Histidine-rich glycoprotein (HRG), Sus scrofa [A0A481B9A6]

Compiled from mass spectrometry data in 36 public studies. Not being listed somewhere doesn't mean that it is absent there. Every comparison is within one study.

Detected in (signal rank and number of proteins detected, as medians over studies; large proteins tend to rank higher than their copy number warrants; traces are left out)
* blood plasma — #17 of 1000 (1 study)
* cerebrospinal fluid — #21 of 740 (1 study)
* blood serum — #18 of 320 (1 study)
* breast — #93 of 2200 (1 study)
* small intestine submucosa — #85 of 1300 (1 study)
* right atrium — #190 of 5200 (1 study)
* lung — #190 of 4600 (1 study)
* vocal fold — #130 of 1600 (1 study)
* lung upper lobe — #190 of 2900 (1 study)
* left ventricle — #270 of 5000 (1 study)
* right ventricle — #310 of 5000 (1 study)
* left atrium — #330 of 5200 (1 study)
* endometrium — #380 of 5100 (1 study)
* lung — #360 of 4200 (2 studies, 160 to 550)
* skeletal muscle — #160 of 780 (1 study)
* lung lower lobe — #330 of 3200 (1 study)
* pituitary gland — #480 of 6400 (1 study)
* heart left ventricle — #340 of 2400 (2 studies, 330 to 360)
* artery — #360 of 2100 (1 study)
* longissimus dorsi muscle — #580 of 5100 (1 study)
* liver — #500 of 3700 (2 studies, 350 to 650)
* heart — #410 of 2400 (1 study)
* fermented sausage (Sus scrofa with Lactococcus lactis) — #410 of 1900 (1 study)
* stomach pylorus — #550 of 3000 (1 study)
* skeletal muscle — #440 of 1900 (2 studies, 380 to 500)
* cecum — #660 of 3500 (1 study)
* pancreas — #930 of 6500 (2 studies, 650 to 1200)
* distal colon — #760 of 3200 (1 study)
* glomerulus — #580 of 1400 (1 study)
* heart — #620 of 1400 (1 study)
* jejunum (Sus scrofa domesticus with Porcine epidemic diarrhea virus) — #630 of 1300 (1 study)
* ileum — #1000 of 3300 (1 study)
* jejunum — #730 of 1300 (1 study)
* duodenum — #1200 of 3500 (1 study)
* granulosa cells — #1300 of 3700 (2 studies, 1200 to 1500)
* proximal colon — #1500 of 3500 (1 study)
* stomach fundus — #1200 of 2400 (1 study)
* jejunum — #1600 of 3500 (1 study)
* kidney — #1600 of 3300 (1 study)
* caudate nucleus — #3200 of 5100 (1 study)

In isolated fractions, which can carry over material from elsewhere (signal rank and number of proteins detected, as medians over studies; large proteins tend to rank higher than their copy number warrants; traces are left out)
* blood plasma, depleted of abundant proteins — #26 of 620 (2 studies, 23 to 29)
* blood serum, depleted of abundant proteins — #33 of 390 (1 study)
* heart, extracellular matrix — #92 of 530 (1 study)
* breast, decellularized extracellular matrix — #170 of 1300 (1 study)
* liver, microsomes — #230 of 1800 (1 study)
* kidney, cytosol — #260 of 1600 (1 study)
* liver, cytosol — #350 of 1300 (1 study)
* artery, decellularized extracellular matrix — #620 of 2400 (1 study)

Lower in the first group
* abdominal sepsis with early APRV vs sham laparotomy [blood plasma of female Yorkshire pigs depleted of abundant proteins, 36 h into the experiment]: 2x (n=4)
* meningitis caused by Streptococcus suis vs healthy [blood serum of weaned male Large White piglets]: 1.5x (n=10)
* meningitis caused by Streptococcus suis vs healthy [saliva of weaned male Large White piglets]: 1.5x (n=10)